Title: Xenopus tropicalis Tubulin alpha chain (tuba3c)

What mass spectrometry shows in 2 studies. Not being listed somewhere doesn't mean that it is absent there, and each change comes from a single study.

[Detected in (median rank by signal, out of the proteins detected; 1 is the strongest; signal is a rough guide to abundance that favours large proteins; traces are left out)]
  back skin: rank 250 of 2100 (1 study)
  toe tip with claw: rank 250 of 2100 (1 study)
  toe tip: rank 300 of 2300 (1 study)
  embryo: rank 980 of 1900 (1 study)